# Itsn2 (Intersectin-2) in Mus musculus [Q9Z0R6]

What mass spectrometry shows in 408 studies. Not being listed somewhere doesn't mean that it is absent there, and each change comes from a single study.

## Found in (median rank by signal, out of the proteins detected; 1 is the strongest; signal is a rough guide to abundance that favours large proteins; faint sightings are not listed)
* Th17 cells [no. 330 of 6000 (1 study)]
* bone marrow-derived dendritic cells [no. 240 of 3200 (1 study)]
* germinal vesicle oocytes [no. 540 of 3800 (2 studies, 480 to 600)]
* MII oocytes [no. 670 of 5200 (3 studies, 420 to 1200)]
* glomeruli [no. 920 of 9700 (1 study)]
* naive CD4+ T cells [no. 620 of 4200 (2 studies, 400 to 850)]
* 2-cell embryo [no. 440 of 1800 (2 studies, 420 to 450)]
* 1-cell embryo [no. 470 of 2000 (2 studies, 420 to 510)]
* liver sinusoidal endothelial cells [no. 870 of 6500 (1 study)]
* B16 cells [no. 820 of 5600 (1 study)]
* lymph node T cells [no. 920 of 7000 (1 study)]
* 4-cell embryo [no. 460 of 1700 (4 studies, 340 to 1300)]
* 8-cell embryo [no. 500 of 1900 (4 studies, 330 to 1400)]
* MH22a cells [no. 950 of 6300 (1 study)]
* full-grown oocytes [no. 690 of 3200 (2 studies, 580 to 800)]
* B16-F10 cells [no. 1000 of 7400 (1 study)]
* activated B cells [no. 1100 of 7800 (2 studies, 710 to 1500)]
* ML-1 cells [no. 1000 of 7000 (1 study)]
* oocytes [no. 580 of 2000 (7 studies, 300 to 3000)]
* E0771 cells [no. 1000 of 6000 (1 study)]
* blood myeloid cells [no. 1000 of 6000 (1 study)]
* late 1-cell embryo [no. 940 of 5200 (2 studies, 640 to 1300)]
* late 2-cell embryo [no. 980 of 5200 (2 studies, 640 to 1300)]
* dendritic cells [no. 330 of 560 (1 study)]
* glomerular endothelial cells [no. 880 of 4000 (1 study)]
* B cells [no. 1100 of 6000 (3 studies, 420 to 1100)]
* Th2 cells [no. 1200 of 7200 (2 studies, 980 to 1400)]
* activated CD4+ T cells [no. 980 of 4600 (2 studies, 700 to 1300)]
* spleen B cells [no. 1100 of 5900 (2 studies, 830 to 1400)]
* metaphase II oocytes [no. 590 of 1600 (1 study)]
* MutuDC cells [no. 1200 of 6400 (1 study)]
* lung tumor [no. 1100 of 5500 (1 study)]
* kidney glomerulus [no. 1400 of 8800 (1 study)]
* oocytes and preimplantation embryos [no. 790 of 2600 (1 study)]
* preosteoclasts [no. 1200 of 5600 (1 study)]
* liver endothelial cells [no. 1000 of 4100 (1 study)]
* activated splenocytes [no. 1200 of 5000 (1 study)]
* bone marrow inflammatory monocytes [no. 1400 of 6700 (1 study)]
* bone marrow-derived macrophages [no. 1400 of 6100 (9 studies, middle half 750 to 1800)]
* Hoxb8-derived macrophages [no. 1200 of 4300 (1 study)]
* podocytes [no. 1300 of 5500 (2 studies, 1100 to 1500)]
* spermatocytes [no. 1500 of 7000 (1 study)]
* lung fibroblasts [no. 1600 of 7100 (1 study)]
* forebrain [no. 1700 of 7600 (1 study)]
* blood basophils [no. 1200 of 3700 (1 study)]
* blood progenitor cells [no. 1800 of 8300 (1 study)]
* naive CD8+ T cells [no. 1400 of 4700 (2 studies, 1300 to 1400)]
* cortical GFP-negative cells [no. 1400 of 4700 (1 study)]
* bEnd.3 cells [no. 1500 of 5300 (2 studies, 1100 to 1800)]
* bone marrow neutrophils [no. 1300 of 4000 (3 studies, 1000 to 1300)]
* LLC cells [no. 1500 of 5500 (1 study)]
* prefrontal cortex [no. 1600 of 5600 (4 studies, 1200 to 2400)]
* adipose tissue [no. 1700 of 6500 (1 study)]
* cytotoxic T cells [no. 1700 of 6600 (5 studies, 1600 to 2000)]
* osteoclasts [no. 1300 of 3400 (1 study)]
* macrophages [no. 1600 of 5500 (2 studies, 1200 to 2000)]
* lung neutrophils [no. 1400 of 4000 (2 studies, 1300 to 1500)]
* natural killer cells [no. 1500 of 4600 (1 study)]
* mesangial cells [no. 1300 of 3500 (1 study)]
* bone marrow [no. 1800 of 6200 (3 studies, 1800 to 2500)]
* visceral adipose tissue [no. 1900 of 6300 (2 studies, 1800 to 2000)]
* morula [no. 1200 of 2400 (4 studies, 490 to 2100)]
* immortalized bone marrow-derived macrophages [no. 1700 of 4800 (4 studies, 560 to 3500)]
* mast cells [no. 2000 of 6600 (1 study)]
* T cells [no. 1900 of 6100 (3 studies, 1100 to 2000)]
* subcutaneous adipose tissue [no. 1900 of 6200 (2 studies, 1900 to 2000)]
* glomerulus [no. 1800 of 5100 (4 studies, 890 to 2500)]
* hepatoma cells [no. 2300 of 8600 (1 study)]
* peritoneal exudate cells [no. 1700 of 4700 (1 study)]
* peritoneal mast cells [no. 1700 of 4700 (1 study)]
* spleen [no. 2000 of 6600 (11 studies, middle half 1300 to 2500)]
* colon epithelial cells [no. 1900 of 5800 (4 studies, 1200 to 2500)]
* monocytic MDSCs [no. 1100 of 1900 (1 study)]
* CD4+ T cells [no. 2100 of 6600 (8 studies, middle half 1400 to 2900)]
* kidney tubules [no. 2000 of 6100 (2 studies, 890 to 3100)]
* femur [no. 2000 of 6200 (1 study)]
* cerebral cortex [no. 2100 of 6500 (10 studies, middle half 1500 to 2400)]
* lineage-negative bone marrow cells [no. 1600 of 4000 (1 study)]
* reticulocytes [no. 1200 of 2000 (1 study)]
* RAW264.7 cells [no. 1900 of 5100 (4 studies, 660 to 2400)]
* pelvis [no. 2100 of 6100 (1 study)]
* forearm bone [no. 2200 of 6400 (1 study)]
* IMG microglial cells [no. 2400 of 7700 (2 studies, 2300 to 2500)]
* cortical neurons [no. 2300 of 7300 (2 studies, 780 to 3900)]
* nucleus pulposus [no. 1800 of 4300 (1 study)]
* brown adipose tissue [no. 2100 of 6100 (3 studies, 2100 to 2900)]
* CD8+ T cells [no. 2200 of 6600 (13 studies, middle half 1800 to 2400)]
* induced regulatory T cells [no. 1700 of 3800 (1 study)]
* microglia [no. 2200 of 6100 (8 studies, middle half 1900 to 3100)]
* pluripotent stem cells [no. 2400 of 7000 (1 study)]
* thalamus [no. 2700 of 8800 (1 study)]
* cecal submucosal edema [no. 1300 of 2100 (1 study)]
* spinal cord macrophages [no. 2600 of 8400 (1 study)]
* dorsal root ganglion [no. 2600 of 7900 (3 studies, 2500 to 3600)]
* J774A.1 cells [no. 2200 of 5900 (1 study)]
* marginal zone B cells [no. 2000 of 4900 (1 study)]
* splenic marginal zone B cells [no. 2000 of 4900 (1 study)]
* NIH-3T3 cells [no. 2200 of 5700 (5 studies, 1300 to 3200)]
* brain [no. 2300 of 6000 (25 studies, middle half 1400 to 3000)]
* calvaria [no. 2000 of 4600 (1 study)]
* Ba/F3 cells [no. 2200 of 5300 (2 studies, 1700 to 2700)]
* lung [no. 2300 of 6000 (16 studies, middle half 1800 to 2700)]
* BMA3.1A7 cells [no. 2200 of 5500 (1 study)]
* brain endothelial cells [no. 2100 of 4900 (4 studies, 720 to 2800)]
* Hoxb8-derived neutrophils [no. 1900 of 3900 (1 study)]
* hepatocytes [no. 2600 of 7100 (2 studies, 2000 to 3100)]
* ventral tegmental area [no. 1700 of 3200 (1 study)]
* bone marrow monocytes [no. 2000 of 4100 (1 study)]
* synovial fluid cells [no. 1700 of 3100 (1 study)]
* leukemia stem cells [no. 2500 of 6100 (2 studies, 1500 to 3400)]
* hippocampus [no. 2300 of 5300 (22 studies, middle half 1500 to 2700)]
* MEF cells [no. 2400 of 5100 (1 study)]
* N9 microglia [no. 2600 of 6300 (1 study)]
* γδT17 cells [no. 2600 of 6100 (1 study)]
* cultured microglia [no. 2800 of 7000 (1 study)]
* cancer-associated fibroblasts [no. 2500 of 5500 (1 study)]
* heart left ventricle [no. 2400 of 5100 (1 study)]
* colon epithelium (Mus musculus with Citrobacter rodentium) [no. 2700 of 6300 (1 study)]
* thymus [no. 3000 of 7800 (3 studies, 2200 to 3800)]
* retina [no. 3000 of 7500 (2 studies, 2000 to 3900)]
* AML cells [no. 2600 of 5600 (1 study)]
* neuroblastoma tumor [no. 3100 of 8200 (2 studies, 2000 to 4300)]
* quadriceps muscle [no. 1900 of 3100 (1 study)]
* lung adenocarcinoma cells [no. 2600 of 5500 (1 study)]
* preMegE bone marrow progenitors [no. 2300 of 4200 (1 study)]
* splenic red pulp macrophages [no. 2800 of 6400 (1 study)]
* left ventricle [no. 2500 of 5000 (2 studies, 1800 to 3200)]
* liver [no. 2700 of 5800 (39 studies, middle half 2300 to 3100)]
* NSC-34 cells [no. 2800 of 6300 (1 study)]
* pericytes [no. 2500 of 5000 (1 study)]
* colon [no. 3200 of 8200 (4 studies, 2000 to 3900)]
* bone marrow pro/pre-B cells [no. 2300 of 4200 (1 study)]
* striatum [no. 2700 of 5700 (7 studies, 990 to 3800)]
* mini-oocytes [no. 2900 of 6000 (1 study)]
* frontal cortex [no. 2700 of 5400 (2 studies, 2600 to 2800)]
* epididymal white adipose tissue [no. 2600 of 4800 (3 studies, 2300 to 3800)]
* blastocyst [no. 2500 of 4400 (3 studies, 2500 to 3400)]
* preCFU-E bone marrow progenitors [no. 2500 of 4400 (1 study)]
* heart [no. 2800 of 5400 (6 studies, 2100 to 3800)]
* gonadal adipose tissue [no. 3000 of 6400 (1 study)]
* intestinal epithelial cells [no. 3200 of 7300 (1 study)]
* C2C12 cells [no. 3000 of 6100 (2 studies, 2900 to 3000)]
* Hepa 1-6 cells [no. 3400 of 7800 (1 study)]
* pancreatic islets [no. 3600 of 8500 (2 studies, 3400 to 3700)]
* testis [no. 3400 of 7800 (4 studies, 2900 to 5000)]
* cortical astrocytes [no. 3200 of 6500 (1 study)]
* dentate gyrus [no. 2400 of 3800 (2 studies, 1700 to 3200)]
* kidney [no. 3100 of 6300 (12 studies, middle half 2400 to 3700)]
* right ventricle [no. 2400 of 3600 (2 studies, 1200 to 3500)]
* alveolar macrophages [no. 2500 of 4000 (1 study)]
* immortalized macrophages [no. 2800 of 4900 (1 study)]
* primary myoblasts [no. 2600 of 4100 (1 study)]
* large intestine [no. 3400 of 7300 (1 study)]
* kidney medullary cells [no. 2600 of 4200 (1 study)]
* subcutaneous white adipose tissue [no. 3400 of 7100 (2 studies, 2900 to 3900)]
* fibroblasts [no. 3600 of 7900 (1 study)]
* muscle stem cells [no. 3400 of 6900 (1 study)]
* mIMCD3 cells [no. 3000 of 5400 (1 study)]
* intestine [no. 3600 of 7800 (2 studies, 3000 to 4200)]
* Hoxb8 progenitor cells [no. 2800 of 4800 (1 study)]
* gonadal white adipocytes [no. 3600 of 7600 (1 study)]
* tendon [no. 2500 of 3600 (1 study)]
* Paneth cells (Mus musculus with Salmonella enterica) [no. 2800 of 4600 (1 study)]
* small cell lung cancer cells [no. 3200 of 5700 (1 study)]
* Paneth cells [no. 2800 of 4600 (1 study)]
* thoracic aorta [no. 3700 of 7900 (1 study)]
* embryonic fibroblasts [no. 3500 of 6700 (13 studies, middle half 2600 to 4100)]
* sciatic nerve [no. 3500 of 6700 (4 studies, 3100 to 4100)]
* neural retina [no. 3100 of 5300 (1 study)]
* embryonic stem cells [no. 3400 of 6000 (12 studies, middle half 2900 to 3800)]
* small intestine [no. 3400 of 6000 (2 studies, 2600 to 4200)]
* CLU177 cells [no. 2800 of 4100 (1 study)]
* nucleus accumbens [no. 3200 of 5400 (1 study)]
* right atrium [no. 3300 of 5500 (2 studies, 3100 to 3500)]
* T-cell blasts [no. 2900 of 4100 (1 study)]
* diaphragm [no. 3500 of 6100 (1 study)]
* LM3 cells [no. 3400 of 5800 (1 study)]
* BV-2 cells [no. 3600 of 6200 (3 studies, 3300 to 4100)]
* cerebellum [no. 3800 of 6700 (4 studies, 1500 to 4100)]
* left atrium [no. 3300 of 5300 (2 studies, 3300 to 3400)]
* hypothalamus [no. 3700 of 6300 (5 studies, 1900 to 4600)]
* pancreatic cancer organoids [no. 3300 of 5100 (1 study)]
* midbrain [no. 3300 of 5100 (1 study)]
* paw skin [no. 3900 of 6900 (2 studies, 3700 to 4100)]
* tenocytes [no. 3700 of 6200 (1 study)]
* hippocampal graft (Homo sapiens with Mus musculus) [no. 4100 of 7600 (1 study)]
* pancreatic cancer cells [no. 4000 of 7100 (1 study)]
* CGR8 cells [no. 3700 of 6000 (1 study)]
* primary neurons [no. 4700 of 9200 (1 study)]
* spermatogonia [no. 4300 of 7300 (1 study)]
* ovary [no. 4500 of 7900 (1 study)]
* Neuro-2a cells [no. 4300 of 7200 (2 studies, 3800 to 4800)]
* MIN6 cells [no. 4600 of 8300 (1 study)]
* stomach [no. 4500 of 7700 (3 studies, 3000 to 4500)]
* peritoneal macrophages [no. 4200 of 6800 (1 study)]
* pancreas [no. 4600 of 7900 (1 study)]
* cardiac outflow tract [no. 4300 of 6200 (1 study)]
* hippocampal neurons [no. 4700 of 7300 (2 studies, 4600 to 4800)]
* hematopoietic progenitor cells [no. 4500 of 6600 (1 study)]

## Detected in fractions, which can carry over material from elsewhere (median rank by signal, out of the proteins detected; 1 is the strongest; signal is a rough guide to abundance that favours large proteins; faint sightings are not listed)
* bone marrow-derived dendritic cells, phagosomes [no. 140 of 2300 (1 study)]
* cerebral cortex, synaptoneurosomes [no. 890 of 8600 (1 study)]
* heart left ventricle, soluble fraction [no. 910 of 5500 (1 study)]
* RAW264.7 cells, phagosomes [no. 740 of 2800 (1 study)]
* E0771 LM2 cells, plasma membrane [no. 850 of 3300 (1 study)]
* gonadal white adipocytes, culture medium [no. 1300 of 6900 (1 study)]
* bone marrow, membranes [no. 1700 of 8500 (1 study)]
* bone marrow neutrophils, neutrophil extracellular traps [no. 1300 of 4600 (1 study)]
* striatum, synaptosomes [no. 2200 of 7800 (1 study)]
* bone marrow, cytoplasm [no. 2400 of 8000 (1 study)]

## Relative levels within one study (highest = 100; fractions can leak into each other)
* glomerular endothelial cells 100, podocytes 60, mesangial cells 47
* spleen 100, lung 23, thymus 16
* MII oocytes 100, late 2-cell embryo 86, late 1-cell embryo 85, 4-cell embryo 84, down to blastocyst 24
* cultured microglia 100, BV-2 cells 57, microglia 19
* kidney 100, lung 91, spleen 78, brain 70, down to heart 45
* frontal cortex 100, hippocampus 93, olfactory bulb 67, striatum 61, down to cerebellum 46
* fractions of 4T1 cells: large extracellular vesicles 100, blebbisomes 64, small extracellular vesicles 64, 2800 g pellet 50, down to motile vesicles 38

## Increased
* mTOR inhibitor (5 days) vs normal E4.5 — single pre-implantation mouse embryos — 1.7× (n=4)
* 4 weeks vs 1 week of age — brain of C57BL/6J mice — 3× (n=9)
* lysolecithin lesion at 14 dpi vs no injection — corpus callosum of mice — 2.2× (n=5)
* Clpp knockout plus Lonp1 knockdown vs control — immortalized mouse embryonic fibroblasts — quantified only in CLPP KO + LONP1 KD (n=3)
* Lonp1 siRNA knockdown vs non-targeting siRNA, both in Clpp knockout cells — immortalized mouse embryonic fibroblasts — quantified only in CLPP KO + LONP1 KD (n=3)
* medium from Atg7 knockout adipocytes vs medium from wild type adipocytes, both on high-fat diet — medium conditioned for 24 h by gonadal white adipose tissue adipocytes from high-fat-diet-fed mice — 1.5× (n=4)
* day 4 neutrophils vs day 0 progenitors, control cells — neutrophils differentiated from mouse Hoxb8 cells for 4 days vs mouse Hoxb8 cell-derived progenitors, before differentiation — 2× (n=3)
* postnatal day 10 vs day 5 — oocytes isolated from mouse ovaries — 2.5× (n=6)
* postnatal day 15 vs day 10 — oocytes isolated from mouse ovaries — 4.5× (n=6)
* Maea conditional knockout vs wild type — sorted blood reticulocytes of mice — 1.4× (n=3)
* Ube2h conditional knockout vs wild type — sorted blood reticulocytes of mice — 1.4× (n=3)
* Ube2h conditional knockout (Vav1-Cre) vs wild type — sorted blood reticulocytes of mice — 1.6× (n=3)
* Maea conditional knockout (Vav1-Cre) vs wild type — sorted blood reticulocytes of mice — 1.7× (n=2)
* round spermatids vs late diplotene spermatocytes — sorted male germ cells from mouse testis — 4.4× (n=3)
* high-fat diet vs control diet — visceral white adipose tissue of adult male C57BL/6 mice — 2.8× (n=6)
* high-fat diet in low responders vs control diet — visceral white adipose tissue of adult male C57BL/6 mice — 2.8× (n=6)

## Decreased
* anti-IgM (40 h) vs naive — B cells purified from lymph nodes of adult C57BL/6 mice — 1.6× (n=3)
* anti-IgM + anti-CD40 (40 h) vs naive — B cells purified from lymph nodes of adult C57BL/6 mice — 2× (n=3)
* midostaurin (100 nM, 24 h) vs untreated — subcellular fractions of mouse Ba/F3 cells expressing FLT3-ITD in the juxtamembrane domain — 1.9× (n=3)
* blastocyst vs full-grown oocyte — blastocysts from C57BL/6J female x PWK/PhJ male mice, cultured in vitro from 8-cell embryos vs full-grown oocytes of C57BL/6J female mice — 7.6× (n=2)
* FOXO inhibitor vs none, both under mTOR inhibitor for 5 days — single pre-implantation mouse embryos — 1.6× (n=4)
* Zbed6 knockout vs wild type — C2C12 mouse myoblast cells — 1.7×
* 48 h of epiblast-like cell induction vs untreated — mouse embryonic stem cells (E14TG2a) differentiated towards epiblast-like cells — 1.7× (n=4)
* 72 h of epiblast-like cell induction vs untreated — mouse embryonic stem cells (E14TG2a) differentiated towards epiblast-like cells — 1.6× (n=4)
* Pam3CSK4 (100 ng/mL, 6 h) vs untreated — immortalized bone-marrow-derived macrophages from mice — 1.9× (n=3)
* Pam3CSK4 priming then transfected Kdo2-lipid A vs untreated — immortalized bone-marrow-derived macrophages from mice — 2.2× (n=3)
* Pam3CSK4 priming then transfected lipid IVa vs untreated — immortalized bone-marrow-derived macrophages from mice — 2× (n=3)
* Foxn1 overexpression vs GFP control, both in hypoxia — cultured mouse keratinocytes co-cultured with dermal fibroblasts — 1.6×
* 30% caloric restriction vs ad libitum feeding, both with vehicle — kidney of adult male C57Bl6 mice — quantified only in ad libitum (n=5)
* APP NL-G-F knock-in vs wild type, 12 months old — CD11b-positive microglia isolated from cerebrum of mice — 1.5× (n=3)
* 4F mini-oocytes (day 21) vs in vivo fully grown oocytes — oocyte-like cells (mini-oocytes) induced in culture from mouse embryonic stem cells vs fully grown oocytes collected from ovaries of mice — 9× (n=3)
* 8F mini-oocytes (day 21) vs in vivo fully grown oocytes — oocyte-like cells (mini-oocytes) induced in culture from mouse embryonic stem cells vs fully grown oocytes collected from ovaries of mice — 8.6× (n=3)
* early diplotene vs late pachytene spermatocytes — sorted male germ cells from mouse testis — 3.6× (n=3)

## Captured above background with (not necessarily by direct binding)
* Cbl-OST pull-down vs wild-type untagged control, 300 s stimulation — Strep-Tactin pull-downs from short-term expanded primary mouse CD4+ T cells — quantified only in Cbl 300 s (n=3)
* AP-2 alpha immunoprecipitation vs control IgG immunoprecipitation — anti-AP-2 alpha and control IgG immunoprecipitates from cerebellum of 8-week-old wild-type mice — quantified only in AP-2 alpha IP (n=4)
* poly(A:U) vs poly(U) — nucleic acid affinity pull-downs from lysates of mouse RAW 264.7 macrophages — 3.3× (n=4)

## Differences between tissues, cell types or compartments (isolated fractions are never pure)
* MoVes vs large EVs — extracellular vesicles from mouse 4T1 breast cancer cells — 2.8× lower (n=3)
* isolated brain endothelial cells vs full brain tissue — Mus musculus — 2.4× higher (n=4)
* cerebellum vs frontal cortex — Mus musculus — 2.1× lower (n=8)
* GFP-positive interneurons vs GFP-negative cells, both sham — Mus musculus — 3× lower (n=6)
* kidney vs brain — Mus musculus — 1.3× lower (n=2)
* liver vs brain — Mus musculus — 1.6× lower (n=2)
* lung vs liver, ZT7 — Mus musculus nuclear extract — 1.6× higher (n=3)
* lung vs liver, ZT10 — Mus musculus nuclear extract — 2.2× higher (n=3)
* mesangial cells vs endothelial cells — Mus musculus — 2.1× lower (n=5)
* nucleus vs whole cell input — mouse neural stem cells — 2.1× higher (n=4)
* TIS vs parental cell lysate — Mus musculus T-cell blasts — 5.4× higher (n=3)
* exosomes vs parental cell lysate — Mus musculus T-cell blasts — 17× higher (n=3)
* TIS vs parental cell lysate — Mus musculus T-cell blasts — 11× higher (n=3)
* thymus vs spleen — Mus musculus — 7.2× lower (n=3)

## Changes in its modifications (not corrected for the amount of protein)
* S211 phosphorylation (Q9Z0R6): etoposide (0.5 µM, 4 h) vs untreated — mouse embryonic stem cells grown in SILAC medium — 1.7× higher (n=2)
* S211 phosphorylation (Q9Z0R6): high KCl (56 mM, 5 min) vs low KCl (5.6 mM, 5 min) — cultured hippocampal neurons from mouse embryos (DIV21) — 1.3× lower (n=4)
* S217 phosphorylation (Q9Z0R6): dexamethasone vs untreated, both insulin-stimulated — mouse 3T3-L1 adipocytes differentiated in culture — 2.2× lower (n=4)
* S217 phosphorylation (Q9Z0R6): high KCl (56 mM, 5 min) vs low KCl (5.6 mM, 5 min) — cultured hippocampal neurons from mouse embryos (DIV21) — 1.5× lower (n=4)
* S491 phosphorylation (Q9Z0R6): long-acting glucagon analogue vs vehicle, chow diet — liver of mice — 5.7× higher (n=4)
* S698 phosphorylation (Q9Z0R6): TrkC D240A;D242A knock-in vs wild type — cortex of 4-6 week-old mice — 1.4× higher (n=4)
* S838 phosphorylation (Q9Z0R6): ruxolitinib and EPO vs EPO alone, wild-type JAK2 — mouse Ba/F3 pro-B cells expressing JAK2 — 1.5× higher (n=4)
* S838 phosphorylation (Q9Z0R6): HBSS starvation (1 h) vs fed DMEM, in ULK1-re-expressing cells — ULK1/ULK2 double knockout mouse embryonic fibroblasts — 1.5× higher (n=5)
* S838 phosphorylation (Q9Z0R6): short stimulation vs unstimulated, Taok3 kinase-dead knock-in — FACS-sorted naive CD8+ T cells from spleen of mice — 3.2× lower (n=3)
* S843 phosphorylation (Q9Z0R6): quizartinib (24 h) vs untreated — mouse Ba/F3 cells expressing FLT3-ITD with the insertion in the juxtamembrane domain — 1.6× higher (n=4)
* S843 phosphorylation (Q9Z0R6): high KCl (56 mM, 5 min) vs low KCl (5.6 mM, 5 min) — cultured hippocampal neurons from mouse embryos (DIV21) — 2.9× lower (n=4)
* S843 phosphorylation (Q9Z0R6): pilocarpine-induced status epilepticus vs mock treatment, both 24 h after, diazepam given to both — hippocampus of adult male C57BL/6N mice — 1.4× higher (n=4)
* S843 phosphorylation (Q9Z0R6): long-acting glucagon analogue vs vehicle, chow diet — liver of mice — 1.7× higher (n=4)
* S843 phosphorylation (Q9Z0R6): short stimulation vs unstimulated, Taok3 kinase-dead knock-in — FACS-sorted naive CD8+ T cells from spleen of mice — 4.1× lower (n=3)
* Y554 phosphorylation (Q9Z0R6): TCR stimulation (120 s) vs unstimulated — short-term expanded primary CD4+ T cells from mouse lymph nodes and spleen — 2.4× higher (n=3)
* Y554 phosphorylation (Q9Z0R6): TCR stimulation (300 s) vs unstimulated — short-term expanded primary CD4+ T cells from mouse lymph nodes and spleen — 4.2× higher (n=3)
* Y554 phosphorylation (Q9Z0R6): TCR stimulation (600 s) vs unstimulated — short-term expanded primary CD4+ T cells from mouse lymph nodes and spleen — 4.2× higher (n=3)
* Y554 phosphorylation (Q9Z0R6): N4 peptide-MHC-I tetramer (600 s) vs unstimulated — short-term expanded OT-I CD8+ T cells from mouse lymph nodes and spleens, cultured with anti-CD3/anti-CD28 and IL-2 — 2.4× higher (n=3)
* Y554 phosphotyrosine (Q9Z0R6): Fgfr2 lacking exon 18 vs full-length Fgfr2 — mouse NMuMG mammary epithelial cells stably expressing the indicated construct — 3.1× higher (n=3)
* Y922 phosphotyrosine (Q9Z0R6): Fgfr2 lacking exon 18 vs full-length Fgfr2 — mouse NMuMG mammary epithelial cells stably expressing the indicated construct — 3× lower (n=3)